# GTP-binding nuclear protein (Ran1-2) in Triticum aestivum

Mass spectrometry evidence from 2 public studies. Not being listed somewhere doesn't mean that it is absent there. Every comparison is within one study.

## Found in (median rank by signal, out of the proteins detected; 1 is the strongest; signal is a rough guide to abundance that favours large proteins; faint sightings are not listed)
leaf	rank 150 of 4100 (1 study)
wheat flour	rank 150 of 1900 (1 study)
yeast bread (Triticum aestivum with Saccharomyces cerevisiae)	rank 390 of 1400 (1 study)